## NDUFB10 – NADH dehydrogenase [ubiquinone] 1 beta subcomplex subunit 10, Bos taurus

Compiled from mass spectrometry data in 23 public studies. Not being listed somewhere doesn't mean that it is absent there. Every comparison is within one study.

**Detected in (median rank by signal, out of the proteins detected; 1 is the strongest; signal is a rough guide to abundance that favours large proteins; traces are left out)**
  sperm; rank 270 of 1700 (3 studies, 260 to 460)
  kidney; rank 550 of 5200 (1 study)
  cerebral cortex; rank 390 of 1200 (1 study)
  testis; rank 860 of 4400 (1 study)
  longissimus thoracis muscle; rank 320 of 600 (1 study)
  granulosa cells; rank 920 of 4100 (1 study)
  endometrial epithelial cells; rank 630 of 1700 (1 study)
  skeletal muscle; rank 490 of 940 (1 study)
  myoblasts; rank 1100 of 4800 (1 study)
  soft palate epithelial cells (Bos taurus with Foot-and-mouth disease virus); rank 830 of 2400 (1 study)
  rumen epithelium; rank 990 of 3000 (1 study)
  anterior pituitary; rank 1100 of 3800 (1 study)
  cumulus cells; rank 920 of 2100 (1 study)
  arcuate nucleus; rank 1500 of 4300 (1 study)
  blastocyst; rank 1100 of 2200 (2 studies, 870 to 1400)
  corpus luteum; rank 1100 of 1700 (1 study)
  4-6 cell embryo; rank 1100 of 1600 (1 study)
  MDBK cells; rank 1600 of 3100 (1 study)
  MDBK cells (Bos taurus with Caprine alphaherpesvirus 1); rank 1600 of 3100 (1 study)

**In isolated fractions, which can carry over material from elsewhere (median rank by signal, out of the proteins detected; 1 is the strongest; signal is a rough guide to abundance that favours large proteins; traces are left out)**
  heart, mitochondria; rank 52 of 3500 (1 study)
  retinal rod outer segment discs, membranes; rank 100 of 380 (1 study)
  rod outer segments, membranes; rank 580 of 2900 (1 study)

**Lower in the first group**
  pregnancy month >7 vs month 1-2, in corpus luteum of German Fleckvieh dairy cows: 1.9× (n=8)